**gna13a Gna13a protein in Danio rerio**

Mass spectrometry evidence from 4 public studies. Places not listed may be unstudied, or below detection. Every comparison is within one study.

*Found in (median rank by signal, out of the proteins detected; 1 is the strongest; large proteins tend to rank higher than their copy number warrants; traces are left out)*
larval trunk — no. 1000 of 5700 (1 study)
PAC2 cells — no. 1700 of 6400 (1 study)
liver — no. 2500 of 5200 (1 study)
atrium — no. 2700 of 5300 (1 study)
ventricle — no. 2800 of 5000 (1 study)